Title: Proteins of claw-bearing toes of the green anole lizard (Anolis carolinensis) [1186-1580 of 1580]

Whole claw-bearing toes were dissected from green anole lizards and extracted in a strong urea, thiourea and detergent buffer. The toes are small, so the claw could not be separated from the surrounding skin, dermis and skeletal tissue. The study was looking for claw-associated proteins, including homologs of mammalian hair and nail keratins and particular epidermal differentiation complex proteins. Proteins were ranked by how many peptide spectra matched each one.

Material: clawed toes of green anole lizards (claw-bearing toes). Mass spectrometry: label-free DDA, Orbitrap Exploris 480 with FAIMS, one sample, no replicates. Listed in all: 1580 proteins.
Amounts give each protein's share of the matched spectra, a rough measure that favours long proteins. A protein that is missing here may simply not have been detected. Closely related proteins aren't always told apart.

  PSPC1 Paraspeckle component 1 [A0A803TGB3] | 0.02%
  txnrd1 Thioredoxin reductase 1, cytoplasmic [A0A803TI94] | 0.02%
  A0A803SQ69 Calponin-homology (CH) domain-containing protein | 0.02%
  G1KH72 Utrophin | 0.02%
  SEC11C Signal peptidase complex catalytic subunit SEC11 [H9GCT3] | 0.02%
  G1KQK9 Phospholipase A2 | 0.02%
  ETFB Electron transfer flavoprotein subunit beta [H9GGF0] | 0.02%
  gsto1 Glutathione S-transferase omega [G1KDR7] | 0.02%
  SNX4 Sorting nexin 4 [R4GB33] | 0.02%
  SLK non-specific serine/threonine protein kinase [A0A803TTN6] | 0.02%
  rpl26l1 Large ribosomal subunit protein uL24 [G1KQT1] | 0.02%
  LXN Latexin [G1KFW7] | 0.02%
  H9G8L3 Ig-like domain-containing protein | 0.02%
  A0A803TL43 Ribonuclease A-domain domain-containing protein | 0.02%
  LOC100564487 Ig-like domain-containing protein [H9GR57] | 0.02%
  DBT Dihydrolipoamide acetyltransferase component of pyruvate dehydrogenase complex [R4GCR7] | 0.02%
  PTPN11 Tyrosine-protein phosphatase non-receptor type [H9G6Z2] | 0.02%
  bckdk Protein-serine/threonine kinase [H9GC67] | 0.02%
  LOC100555026 Enoyl reductase (ER) domain-containing protein [H9GHE1] | 0.02%
  SSBP1 Single-stranded DNA-binding protein [G1KLA3] | 0.02%
  WDR77 Methylosome protein WDR77 [A0A803TA02] | 0.02%
  LOC100558292 H15 domain-containing protein [H9GMD5] | 0.02%
  NDUFA12 NADH dehydrogenase [ubiquinone] 1 alpha subcomplex subunit 12 [G1KMR0] | 0.02%
  rps6ka4 Ribosomal protein S6 kinase [H9GML6] | 0.02%
  EIF2A Eukaryotic translation initiation factor 2A [G1KGY6] | 0.02%
  AIFM1 L-amino-acid oxidase [A0A803T1B6] | 0.02%
  camk2d calcium/calmodulin-dependent protein kinase [A0A803TV78] | 0.02%
  ABCE1 ATP binding cassette subfamily E member 1 [G1KBY6] | 0.02%
  LOC100565422 C-terminal binding protein 2 [G1KG34] | 0.02%
  ASNS Asparagine synthetase [glutamine-hydrolyzing] [G1KN44] | 0.02%
  H9GBF1 RAB6A, member RAS oncogene family | 0.02%
  OSGEP N(6)-L-threonylcarbamoyladenine synthase [H9GDH5] | 0.02%
  prdx5 Peroxiredoxin-5 [A0A803SWF1] | 0.02%
  LMAN1 Lectin, mannose binding 1 [H9GCY5] | 0.02%
  LOC100558735 Carboxymethylenebutenolidase homolog [G1KAZ5] | 0.02%
  RPS27 40S ribosomal protein S27 [H9GHW4] | 0.02%
  H9G3S6 MI domain-containing protein | 0.02%
  ATG3 Ubiquitin-like-conjugating enzyme ATG3 [G1KJY0] | 0.02%
  SMU1 WD40 repeat-containing protein SMU1 [H9G7L2] | 0.02%
  LOC100557412 Methyltransferase type 11 domain-containing protein [G1KTN7] | 0.02%
  SF3B1 Splicing factor 3b subunit 1 [H9GFG8] | 0.02%
  KPNA3 Importin subunit alpha [A0A803TWL2] | 0.02%
  CLIC1 Chloride intracellular channel protein [H9GP74] | 0.02%
  PSMB5 Proteasome subunit beta [H9G5R6] | 0.02%
  HBS2 | 0.02%
  psme3 Proteasome activator complex subunit 3 [A0A803T3Y1] | 0.02%
  pdpr L-amino-acid oxidase [A0A803TEG7] | 0.02%
  arl6ip5 PRA1 family protein [A0A803TEF3] | 0.02%
  H9GA03 Uncharacterized protein | 0.02%
  MMP2 72 kDa type IV collagenase [H9GNC8] | 0.02%
  COLEC12 Collectin-12 [A0A803T4R6] | 0.02%
  MAP1B Microtubule associated protein 1B [G1KJG5] | 0.02%
  LOC100552563 RRM domain-containing protein [H9GJ57] | 0.02%
  TSFM Elongation factor Ts, mitochondrial [G1KN68] | 0.02%
  A0A803U0L6 EGF-like domain-containing protein | 0.02%
  A0A803TD29 NADH dehydrogenase [ubiquinone] iron-sulfur protein 2, mitochondrial | 0.02%
  LRRC15 Leucine rich repeat containing 15 [H9GS89] | 0.02%
  rpl31 Large ribosomal subunit protein eL31 [H9GD86] | 0.02%
  THBS3 Thrombospondin 3 [A0A803TZ25] | 0.02%
  CSRP1 Cysteine and glycine-rich protein 1 [G1KC68] | 0.02%
  SRSF11 Serine and arginine rich splicing factor 11 [A0A803TZ94] | 0.02%
  H9G6Z6 Small ribosomal subunit protein uS17 | 0.02%
  rap1a small monomeric GTPase [R4G951] | 0.02%
  LOC100558726 Beta/gamma crystallin 'Greek key' domain-containing protein [G1KZC5] | 0.02%
  tfam Transcription factor A, mitochondrial [H9G8V0] | 0.02%
  STRN Striatin [A0A803TJS2] | 0.02%
  PLEK Pleckstrin [G1K8Y6] | 0.02%
  A0A803TJJ0 Emerin | 0.02%
  ACTL6A Actin like 6A [G1KD04] | 0.02%
  rpl19 Ribosomal protein L19 [A0A803SMV5] | 0.02%
  RPA1 Replication protein A subunit [A0A803TUK7] | 0.02%
  SMPDL3A Acid sphingomyelinase-like phosphodiesterase [G1K9M3] | 0.02%
  fkbp2 peptidylprolyl isomerase [A0A803U1V6] | 0.02%
  SEC23B Protein transport protein SEC23 [G1KGF6] | 0.02%
  LOC100567015 Serpin B10 [H9G4H6] | 0.02%
  PPFIBP2 PPFIA binding protein 2 [H9G8K1] | 0.02%
  KRT23 Keratin 23 [R4GBD3] | 0.02%
  dynll1 Dynein light chain [A0A803TIZ4] | 0.02%
  EDY1 | 0.02%
  PGM3 Phosphoacetylglucosamine mutase [A0A803SPT6] | 0.02%
  LOC100560929 Trans-1,2-dihydrobenzene-1,2-diol dehydrogenase [A0A803T9K0] | 0.02%
  BRCC3 BRCA1/BRCA2-containing complex subunit 3 [H9G3Q5] | 0.02%
  EFHD1 EF-hand domain family member D1 [G1KFE1] | 0.02%
  NFS1 cysteine desulfurase [G1KFC2] | 0.02%
  PRDX3 Thioredoxin-dependent peroxide reductase, mitochondrial [A0A803TR38] | 0.02%
  COPS3 COP9 signalosome complex subunit 3 [H9G916] | 0.02%
  STXBP3 Syntaxin binding protein 3 [H9GAS3] | 0.02%
  rbm4b RNA binding motif protein 4B [H9GD18] | 0.015%
  AP2S1 AP complex subunit sigma [H9GHZ5] | 0.015%
  CORO7 Coronin [A0A803SYZ5] | 0.015%
  R4GD26 Ig-like domain-containing protein | 0.015%
  H9GE99 Regulator of chromosome condensation 2 | 0.015%
  LOC100556582 VWFA domain-containing protein [G1K9X4] | 0.015%
  H9GD80 Prenylcysteine oxidase 1 | 0.015%
  DOCK11 Dedicator of cytokinesis 11 [A0A803T7V2] | 0.015%
  PRPF40A Pre-mRNA processing factor 40 homolog A [H9GJG6] | 0.015%
  ALDOC Fructose-bisphosphate aldolase [H9GIU8] | 0.015%
  RPL35A Large ribosomal subunit protein eL33 [H9G6I4] | 0.015%
  ITGAV Integrin subunit alpha V [A0A803TWT9] | 0.015%
  MRPL13 Mitochondrial ribosomal protein L13 [H9GEZ1] | 0.015%
  R4G9I8 Ig-like domain-containing protein | 0.015%
  LGMN Legumain [G1KIH4] | 0.015%
  ACIN1 Apoptotic chromatin condensation inducer 1 [A0A803TRU8] | 0.015%
  A0A803THF7 E3 UFM1-protein ligase 1 | 0.015%
  LOC100554317 BTB domain-containing protein [A0A803TL48] | 0.015%
  PTPRF protein-tyrosine-phosphatase [A0A803TLP7] | 0.015%
  LNPEP Leucyl and cystinyl aminopeptidase [G1KM27] | 0.015%
  MYLK Myosin light chain kinase [G1KKG2] | 0.015%
  EDPCCC3_partial | 0.015%
  YKT6 YKT6 v-SNARE homolog [H9GIB8] | 0.015%
  VWA8 von Willebrand factor A domain containing 8 [G1K9P1] | 0.015%
  PDE12 Phosphodiesterase 12 [G1KBG4] | 0.015%
  NFIX Nuclear factor 1 [A0A803T981] | 0.015%
  EDGY1 | 0.015%
  H9GQ39 Ig-like domain-containing protein | 0.015%
  BTK Tyrosine-protein kinase [H9GDX7] | 0.015%
  ndufb10 NADH dehydrogenase [ubiquinone] 1 beta subcomplex subunit 10 [H9G6F7] | 0.015%
  UBE3A Ubiquitin-protein ligase E3A [G1KLV9] | 0.015%
  LOC100566729 Dynamin-1-like protein [G1KJ85] | 0.015%
  PGM5 Phosphoglucomutase 5 [G1K9N7] | 0.015%
  GSTZ1 maleylacetoacetate isomerase [G1KTM3] | 0.015%
  A0A803SQF3 AIG1-type G domain-containing protein | 0.015%
  ncdn Neurochondrin [H9GLI2] | 0.015%
  eif2b3 Translation initiation factor eIF2B subunit gamma [G1KR85] | 0.015%
  HKDC1 hexokinase [H9GFG3] | 0.015%
  LOC100552897 glutathione transferase [A0A803TZE7] | 0.015%
  MMRN1 Multimerin 1 [G1KNP1] | 0.015%
  SEPTIN5 Septin-5 [H9G445] | 0.015%
  H9GBT0 Ig-like domain-containing protein | 0.015%
  FTH1 Ferritin [A0A803SPE8] | 0.015%
  NUP160 Nucleoporin 160 [A0A803T4X3] | 0.015%
  STT3B dolichyl-diphosphooligosaccharide--protein glycotransferase [G1KPY4] | 0.015%
  SF3A1 Splicing factor 3a subunit 1 [H9GF80] | 0.015%
  ANK3 Ankyrin 3 [H9G597] | 0.015%
  FEN1 Flap endonuclease 1 [H9GS13] | 0.015%
  POLR2B DNA-directed RNA polymerase subunit beta [H9G640] | 0.015%
  ANK1 Ankyrin 1 [A0A803SU80] | 0.015%
  DIAPH1 Diaphanous related formin 1 [A0A803T5N1] | 0.015%
  COL10A1 Collagen type X alpha 1 chain [G1KMD4] | 0.015%
  acp3 acid phosphatase [G1K9C3] | 0.015%
  L1CAM L1 cell adhesion molecule [A0A803SND1] | 0.015%
  LOC100552625 Transmembrane emp24 domain-containing protein 10 [A0A803TIK4] | 0.015%
  stxbp2 Syntaxin-binding protein 2 [G1KTL2] | 0.015%
  PDS5A PDS5 cohesin associated factor A [A0A803TT61] | 0.015%
  H9GHS9 Lymphocyte antigen 75 | 0.015%
  LOC100555639 Actin-related protein 2/3 complex subunit 5 [A0A803SZJ6] | 0.015%
  ACADSB Short/branched chain specific acyl-CoA dehydrogenase, mitochondrial [G1KU01] | 0.015%
  LOC100554718 Ig-like domain-containing protein [A0A803SU44] | 0.015%
  SRSF7 Serine and arginine rich splicing factor 7 [G1KF09] | 0.015%
  EGFR Receptor protein-tyrosine kinase [A0A803TG14] | 0.015%
  LOC100552570 Sulfotransferase [G1KHZ0] | 0.015%
  ACP5 Tartrate-resistant acid phosphatase type 5 [G1KTF9] | 0.015%
  H9G5H0 CCR4-NOT transcription complex subunit 1 | 0.015%
  BMP2K BMP2 inducible kinase [R4GBY1] | 0.015%
  EMC7 Endoplasmic reticulum membrane protein complex subunit 7 [G1KR03] | 0.015%
  A0A803TTB2 Phospholipid scramblase | 0.015%
  cpb2 Peptidase M14 carboxypeptidase A domain-containing protein [A0A803SWV5] | 0.015%
  CBX3 Chromobox 3 [G1KN19] | 0.015%
  MSH6 DNA mismatch repair protein [G1KPH8] | 0.015%
  MAPKAPK2 MAPK activated protein kinase 2 [H9GD55] | 0.015%
  FKBP5 peptidylprolyl isomerase [H9GP02] | 0.015%
  EXOC4 Exocyst complex component Sec8 [A0A803T3X8] | 0.015%
  TRNT1 tRNA nucleotidyl transferase 1 [G1KEF8] | 0.015%
  LOC100568150 carbonyl reductase (NADPH) [A0A803TTH0] | 0.015%
  H9GMB5 Nucleoporin 88 | 0.015%
  H9G907 IRG-type G domain-containing protein | 0.015%
  ADSS2 Adenylosuccinate synthetase [A0A803SM36] | 0.015%
  MME Neprilysin [G1KCJ6] | 0.015%
  A0A803TXR2 RHD domain-containing protein | 0.015%
  ATP6V1C1 V-type proton ATPase subunit C [G1KIS4] | 0.015%
  H9GJM4 Ig-like domain-containing protein | 0.015%
  RPS6KA1 Ribosomal protein S6 kinase A1 [A0A803TES2] | 0.015%
  HTRA4 HtrA serine peptidase 4 [H9GES8] | 0.015%
  PITHD1 PITH domain containing 1 [A0A803T953] | 0.015%
  LIN7C Protein lin-7 homolog [H9GMN6] | 0.015%
  itga9 Integrin alpha-9 [G1KJB3] | 0.015%
  A0A803SN23 Collagen IV NC1 domain-containing protein | 0.015%
  UAP1 UDP-N-acetylglucosamine pyrophosphorylase 1 [A0A803TQK1] | 0.015%
  IFIH1 RNA helicase [A0A803SS05] | 0.015%
  PPP3CC Serine/threonine-protein phosphatase [A0A803SWE8] | 0.015%
  SERPINE2 Serpin family E member 2 [G1KCT2] | 0.015%
  ERAP1 Aminopeptidase [G1KMG9] | 0.015%
  PCYT1A choline-phosphate cytidylyltransferase [H9GC56] | 0.015%
  H9GI77 Transglutaminase-like domain-containing protein | 0.015%
  A0A803STD2 Uncharacterized protein | 0.015%
  A0A803SRU4 Exportin-1/Importin-beta-like domain-containing protein | 0.015%
  ALDH1A3 Aldehyde dehydrogenase 1 family member A3 [A0A803TZN4] | 0.015%
  LOC100565991 Cytochrome b-c1 complex subunit Rieske, mitochondrial [A0A803TVX2] | 0.015%
  AMPD2 AMP deaminase [A0A803THQ2] | 0.015%
  A0A803T1H3 Nidogen 2 | 0.015%
  SMAD2 Mothers against decapentaplegic homolog [G1KUM7] | 0.015%
  cd34 Hematopoietic progenitor cell antigen CD34 [H9GQR3] | 0.015%
  A0A803TJS8 Uncharacterized protein | 0.015%
  DXO Decapping nuclease [G1KLV2] | 0.015%
  A0A803T0Y8 L-amino-acid oxidase | 0.015%
  PTPRC protein-tyrosine-phosphatase [A0A803TK72] | 0.015%
  ANGPTL2 Angiopoietin like 2 [H9G9E0] | 0.015%
  A0A803SMY9 Fucolectin tachylectin-4 pentraxin-1 domain-containing protein | 0.015%
  H9GLB1 Coagulation factor IX | 0.015%
  PTGIS Prostacyclin synthase [G1KRR2] | 0.015%
  LOC100566106 Cytochrome P450 family 8 subfamily B member 1 [A0A803T1V5] | 0.015%
  ADSSL1 Adenylosuccinate synthetase isozyme 1 [G1KLI8] | 0.015%
  EIF6 Eukaryotic translation initiation factor 6 [A0A803TL15] | 0.015%
  FASN Fatty acid synthase [G1KJG9] | 0.015%
  MYO5A Myosin VA [A0A803U063] | 0.015%
  MTDH Metadherin [G1KRW1] | 0.015%
  PTBP3 Polypyrimidine tract binding protein 3 [G1KTS6] | 0.015%
  u2af2 Splicing factor U2AF subunit [H9GMF2] | 0.015%
  EDSCP | 0.015%
  srm PABS domain-containing protein [H9G3G0] | 0.015%
  H9GA87 Endothelin-converting enzyme 1 | 0.015%
  RNLS L-amino-acid oxidase [H9GLW8] | 0.015%
  SLC44A2 Choline transporter-like protein [G1KRQ5] | 0.015%
  CSNK1A1 non-specific serine/threonine protein kinase [A0A803TT69] | 0.015%
  LOC100567051 Complement C6 [G1KW33] | 0.015%
  LOC100556956 Choline/carnitine acyltransferase domain-containing protein [A0A803SPZ6] | 0.015%
  PRKAA1 Acetyl-CoA carboxylase kinase [G1KJX3] | 0.015%
  TXNDC5 Thioredoxin domain containing 5 [H9G704] | 0.015%
  isg15 Ubiquitin-like domain-containing protein [H9GQN0] | 0.015%
  RTCA RNA 3'-terminal phosphate cyclase [G1KBU6] | 0.015%
  sccpdh Saccharopine dehydrogenase-like oxidoreductase [G1K8E7] | 0.015%
  ROCK2 non-specific serine/threonine protein kinase [A0A803SRZ3] | 0.015%
  TRIOBP TRIO and F-actin binding protein [A0A803TKV7] | 0.015%
  GNAS Guanine nucleotide-binding protein G(s) subunit alpha [A0A803TQZ7] | 0.015%
  ARPC4 Actin-related protein 2/3 complex subunit 4 [G1KJF3] | 0.015%
  LOC100565496 EF-hand domain-containing protein [G1KJ18] | 0.015%
  CD9 Tetraspanin [G1KA93] | 0.015%
  G1KPK0 Collagen IV NC1 domain-containing protein | 0.015%
  GYG1 glycogenin glucosyltransferase [G1KG55] | 0.015%
  atp6v1e1 ATPase H+ transporting V1 subunit E1 [G1KMC4] | 0.015%
  PPP3CA Serine/threonine-protein phosphatase [H9GJ82] | 0.015%
  PGLS 6-phosphogluconolactonase [H9G9R7] | 0.015%
  ACAA1 Acetyl-CoA acyltransferase 1 [G1KDQ4] | 0.015%
  plin5 Perilipin [H9GTZ0] | 0.015%
  PEA15 Astrocytic phosphoprotein PEA-15 [A0A803TNT1] | 0.015%
  A0A803TXZ6 U5 small nuclear ribonucleoprotein 200 kDa helicase | 0.015%
  NUP107 Nuclear pore complex protein [H9G8L7] | 0.015%
  rps12 40S ribosomal protein S12 [H9GGG3] | 0.015%
  A0A803SZC7 RAB10, member RAS oncogene family | 0.015%
  H9GKY7 Peptidase S53 domain-containing protein | 0.015%
  snrpb Small nuclear ribonucleoprotein-associated protein [A0A803THR3] | 0.015%
  ADSL Adenylosuccinate lyase [A0A803TLE4] | 0.015%
  adipoq C1q domain-containing protein [G1KAQ4] | 0.015%
  STAM2 Signal transducing adaptor molecule 2 [H9GJ58] | 0.015%
  faah2 Amidase domain-containing protein [H9G3N3] | 0.015%
  IMPA1 Inositol-1-monophosphatase [G1KP58] | 0.015%
  SRSF3 Serine and arginine rich splicing factor 3 [G1KSV6] | 0.015%
  LOC100560876 Cytochrome c oxidase subunit 6C [A0A803TXP8] | 0.015%
  G1KM04 Protein kinase domain-containing protein | 0.015%
  asph Aspartyl beta-hydroxylase/Triadin domain-containing protein [A0A803SUJ7] | 0.015%
  LAMA2 Laminin subunit alpha 2 [H9GT24] | 0.015%
  rpl23 Large ribosomal subunit protein uL14 [A0A803SPV1] | 0.015%
  pgam2 Phosphoglycerate mutase [A0A803SLR9] | 0.015%
  GLB1 Beta-galactosidase [H9GKJ9] | 0.015%
  ACSL1 Long-chain-fatty-acid--CoA ligase [G1KB02] | 0.015%
  MCCC1 Methylcrotonoyl-CoA carboxylase 1 [G1KGN0] | 0.015%
  G1KR52 5'-nucleotidase | 0.015%
  LOC100558338 Carboxymethylenebutenolidase homolog [A0A803TH21] | 0.015%
  IPO4 Importin 4 [A0A803SW12] | 0.015%
  ppp1r7 U2A'/phosphoprotein 32 family A C-terminal domain-containing protein [G1KA05] | 0.015%
  G3BP1 G3BP stress granule assembly factor 1 [H9GFQ4] | 0.015%
  RPL18 Ribosomal protein L18 [H9GMM3] | 0.015%
  GPD1L Glycerol-3-phosphate dehydrogenase [G1KQ41] | 0.015%
  HNRNPA0 Heterogeneous nuclear ribonucleoprotein A0 [G1KX10] | 0.015%
  CPNE3 Copine 3 [A0A803TLK2] | 0.015%
  prdx6 Peroxiredoxin-6 [A0A803TBB8] | 0.015%
  mpi Mannose-6-phosphate isomerase [H9GNX5] | 0.015%
  TBCC Tubulin folding cofactor C [G1K8N1] | 0.015%
  ACADS Short-chain specific acyl-CoA dehydrogenase, mitochondrial [H9G784] | 0.015%
  rpl32 60S ribosomal protein L32 [A0A803T879] | 0.015%
  AP3B1 AP-3 complex subunit beta [G1KGW5] | 0.015%
  alad Delta-aminolevulinic acid dehydratase [H9G5T2] | 0.015%
  CALU Calumenin [H9GEL8] | 0.015%
  CLIC4 Chloride intracellular channel protein [H9GPT5] | 0.015%
  CAMTA1 Calmodulin binding transcription activator 1 [A0A803TUA4] | 0.015%
  dynll2 Dynein light chain [H9GAR7] | 0.015%
  cnpy2 DUF3456 domain-containing protein [G1KGV7] | 0.015%
  c1qbp Complement component 1 Q subcomponent-binding protein, mitochondrial [A0A803TAV8] | 0.015%
  A0A803SPC8 PDZ domain-containing protein | 0.015%
  ncoa5 Nuclear receptor coactivator 5 [A0A803T9N7] | 0.015%
  P4HA2 procollagen-proline 4-dioxygenase [G1KXT7] | 0.015%
  srsf2 Serine/arginine-rich splicing factor 2 [G1KHX6] | 0.015%
  CYC1 Cytochrome c1 [H9GCG1] | 0.015%
  SCAMP2 Secretory carrier-associated membrane protein [H9GNX0] | 0.015%
  RBP4 Retinol binding protein 4 [A0A803TTV7] | 0.015%
  hsd11b1l Hydroxysteroid 11-beta-dehydrogenase 1-like protein [H9GNR7] | 0.015%
  IVD Isovaleryl-CoA dehydrogenase, mitochondrial [H9GKK3] | 0.015%
  CASK Calcium/calmodulin dependent serine protein kinase [A0A803T0M4] | 0.015%
  rab32 Ras-related protein Rab [A0A803U153] | 0.015%
  G1KBH2 Large ribosomal subunit protein eL14 | 0.015%
  EIF5A2 Eukaryotic translation initiation factor 5A2 [G1KS44] | 0.015%
  reep5 Receptor expression-enhancing protein [A0A803TTK1] | 0.015%
  gmppb mannose-1-phosphate guanylyltransferase [G1KGR0] | 0.015%
  S100A11 S100 calcium binding protein A11 [H9G3V9] | 0.015%
  CAST Calpastatin [A0A803TBC8] | 0.015%
  eci1 Enoyl-CoA delta isomerase 1 [A0A803U1S4] | 0.015%
  gstk1 Glutathione S-transferase kappa [H9GC08] | 0.015%
  clk2 Secretory carrier-associated membrane protein [A0A803T6N9] | 0.015%
  ZNF326 DBIRD complex subunit ZNF326 [G1K968] | 0.015%
  LOC100562694 Cytochrome P450 family 4 subfamily B member 1 [H9GBR1] | 0.015%
  SEC61B Protein transport protein Sec61 subunit beta [G1KIE1] | 0.015%
  ALDH18A1 Delta-1-pyrroline-5-carboxylate synthase [A0A803T5W6] | 0.015%
  LOC100566752 Signal transducer and activator of transcription [G1KUK7] | 0.015%
  PDLIM7 PDZ and LIM domain 7 [A0A803TZ90] | 0.015%
  DOCK7 Dedicator of cytokinesis 7 [G1KHC5] | 0.015%
  FBLN1 Fibulin-1 [G1KQ48] | 0.015%
  GRB2 Growth factor receptor bound protein 2 [G1KFH8] | 0.015%
  A0A803TVX7 valine--tRNA ligase | 0.015%
  GTPBP1 GTP-binding protein 1 [A0A803TWY0] | 0.015%
  NDRG1 N-myc downstream regulated 1 [A0A803U1Q0] | 0.015%
  CPNE8 Copine 8 [G1KH50] | 0.015%
  CD81 CD81 molecule [G1KJI4] | 0.015%
  TYRP1 5,6-dihydroxyindole-2-carboxylic acid oxidase [G1KL56] | 0.015%
  TMED2 Transmembrane p24 trafficking protein 2 [A0A803SS45] | 0.015%
  H9GQ49 SAP domain-containing protein | 0.015%
  ABRAXAS2 Abraxas 2, BRISC complex subunit [G1KPW7] | 0.015%
  tra2b Transformer 2 beta homolog [A0A803TDW3] | 0.015%
  vps36 Vacuolar protein-sorting-associated protein 36 [G1KT38] | 0.015%
  CFL2 Cofilin-2 [G1KAM4] | 0.015%
  MAT1A S-adenosylmethionine synthase [H9G9N0] | 0.015%
  GP5 Glycoprotein V platelet [H9G8I8] | 0.015%
  LAMP1 Lysosomal associated membrane protein 1 [G1K8E2] | 0.015%
  COTL1 Coactosin like F-actin binding protein 1 [H9GCZ1] | 0.015%
  cdv3 CDV3 homolog [A0A803TKT3] | 0.015%
  CDC5L Cell division cycle 5 like [G1KMZ5] | 0.015%
  A0A803T8I8 Aldehyde dehydrogenase domain-containing protein | 0.015%
  DPT Dermatopontin [G1KKE7] | 0.015%
  PCBD1 Pterin-4-alpha-carbinolamine dehydratase [G1KI78] | 0.015%
  LOC100554943 Fatty acid-binding protein, adipocyte [G1KP03] | 0.015%
  ndrg2 Protein NDRG2 [H9GHT8] | 0.015%
  KERA Keratocan [G1KM59] | 0.015%
  CSTF1 Cleavage stimulation factor 50 kDa subunit [H9GMV4] | 0.015%
  RANGAP1 Ran GTPase activating protein 1 [G1KDG1] | 0.015%
  psmb4 Proteasome subunit beta [H9GHV2] | 0.015%
  UFD1 Ubiquitin recognition factor in ER associated degradation 1 [H9G4I5] | 0.015%
  LOC107983449 Sushi domain-containing protein [H9GUG9] | 0.015%
  GCA Grancalcin [H9GKI7] | 0.015%
  snrpa1 U2A'/phosphoprotein 32 family A C-terminal domain-containing protein [H9G762] | 0.015%
  EPS8L2 EPS8 like 2 [G1KQU8] | 0.015%
  RAB4B Ras-related protein Rab-4 [H9GK45] | 0.015%
  CHCHD3 Coiled-coil-helix-coiled-coil-helix domain containing 3 [A0A803TVF9] | 0.015%
  DDX46 RNA helicase [A0A803T8C3] | 0.015%
  LOC100554354 Cystatin domain-containing protein [G1KUP2] | 0.015%
  SNTA1 Syntrophin alpha 1 [G1KHX2] | 0.015%
  CDK5RAP3 CDK5 regulatory subunit associated protein 3 [G1KFP2] | 0.015%
  PDCD4 Programmed cell death protein 4 [A0A803SND7] | 0.015%
  ARPC1A Actin-related protein 2/3 complex subunit [H9GJ97] | 0.015%
  EWSR1 EWS RNA binding protein 1 [H9GF55] | 0.015%
  STK3 Serine/threonine-protein kinase 3 [G1KSA3] | 0.015%
  paox L-amino-acid oxidase [H9GI43] | 0.015%
  LOC100567735 Sulfotransferase [H9GRX2] | 0.015%
  rpl12 Large ribosomal subunit protein uL11 [H9GLR1] | 0.015%
  NPLOC4 NPL4 homolog, ubiquitin recognition factor [A0A803TWR0] | 0.015%
  coasy Cytidyltransferase-like domain-containing protein [A0A803SRM6] | 0.015%
  G1KC82 5'-nucleotidase | 0.015%
  olfml1 Olfactomedin like 1 [A0A803TW07] | 0.015%
  ndrg3 Protein NDRG3 [G1KFN4] | 0.015%
  eif4e Eukaryotic translation initiation factor 4E [A0A803T9Q0] | 0.015%
  LOC100561485 A-kinase anchor protein 2 C-terminal domain-containing protein [G1KTV4] | 0.015%
  SCP2 Sterol carrier protein 2 [G1KHY7] | 0.015%
  TXNL1 Thioredoxin like 1 [A0A803TJ10] | 0.015%
  SNRPA Small nuclear ribonucleoprotein polypeptide A [H9GK03] | 0.015%
  UCHL1 Ubiquitin carboxyl-terminal hydrolase [G1KLS5] | 0.015%
  GNMT Glycine N-methyltransferase [G1KEE2] | 0.015%
  RAB1B Ras-related protein Rab-1A [H9GEU3] | 0.015%
  ASAH1 Acid ceramidase [A0A803SSD4] | 0.015%
  CCDC22 Coiled-coil domain-containing protein 22 [G1KNU1] | 0.015%
  endou Uridylate-specific endoribonuclease [H9GLN1] | 0.015%
  BCAT1 Branched-chain-amino-acid aminotransferase [G1KTU1] | 0.015%
  VCPIP1 ubiquitinyl hydrolase 1 [G1KSR8] | 0.015%
  HNRNPDL Heterogeneous nuclear ribonucleoprotein D like [G1KK24] | 0.015%
  MCM7 Minichromosome maintenance complex component 7 [H9GIU3] | 0.015%
  GNA11 Guanine nucleotide-binding protein subunit alpha [H9GRG2] | 0.015%
  FAM98C Family with sequence similarity 98 member C [H9G692] | 0.015%
  PIP4K2C Phosphatidylinositol 5-phosphate 4-kinase type-2 gamma [H9GCD0] | 0.015%
  rpl27a Large ribosomal subunit protein uL15 [G1KJK2] | 0.015%
  tpd52l2 TPD52 like 2 [A0A803TX74] | 0.015%
  AKAP8L A-kinase anchoring protein 8 like [A0A803T6Y3] | 0.015%
  SLC25A1 Citrate transport protein [H9G6D8] | 0.015%
  EIF3M Eukaryotic translation initiation factor 3 subunit M [G1KAY4] | 0.015%
  CPNE2 Copine 2 [H9GBP8] | 0.015%
  IST1 IST1 homolog [H9GDD2] | 0.015%
  H9GL75 Sex hormone-binding globulin | 0.015%
  ITGB5 Integrin beta [G1KJY6] | 0.015%
  AMZ2 Archaelysin family metallopeptidase 2 [H9G5Q4] | 0.015%
  CTSC Dipeptidyl peptidase 1 [G1KQT4] | 0.015%
  S100A10 Protein S100-A10 [H9G3V8] | 0.015%
  lrrfip1 Leucine-rich repeat flightless-interacting protein 1 [A0A803TPK6] | 0.015%
  EIF4G3 Eukaryotic translation initiation factor 4 gamma 3 [A0A803TSC9] | 0.015%
  NCKAP1 Nck-associated protein 1 [H9G6Z7] | 0.015%
  TOMM70 Translocase of outer mitochondrial membrane 70 [A0A803TTI3] | 0.015%
  tmod3 Tropomodulin 3 [H9G5I4] | 0.015%
  A0A803T1K4 Dipeptidyl peptidase 4 | 0.015%
  ralb small monomeric GTPase [A0A803SRY0] | 0.015%
  SNRPB2 U1 small nuclear ribonucleoprotein A [G1K8L0] | 0.015%